## Oryza sativa Os04g0372800 (OSJNBa0069D17.2 protein)

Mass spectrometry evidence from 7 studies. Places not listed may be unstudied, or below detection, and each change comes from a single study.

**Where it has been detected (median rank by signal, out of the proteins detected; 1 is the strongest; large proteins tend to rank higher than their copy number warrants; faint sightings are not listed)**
- shoot [rank 660 of 4300 (1 study)]
- shoot (Oryza sativa with Rhizoctonia solani) [rank 760 of 4300 (1 study)]
- cultured cells [rank 510 of 1900 (1 study)]
- seed [rank 1600 of 6000 (1 study)]
- seedling [rank 1500 of 4200 (1 study)]
- leaf [rank 2100 of 7700 (4 studies, 950 to 6400)]

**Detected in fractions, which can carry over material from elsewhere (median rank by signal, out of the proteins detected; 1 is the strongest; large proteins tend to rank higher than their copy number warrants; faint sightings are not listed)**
- shoot, extracellular vesicles [rank 1100 of 3900 (1 study)]

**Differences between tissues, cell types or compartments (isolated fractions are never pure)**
- seed vs leaf — Oryza sativa — 1.8× lower (n=3)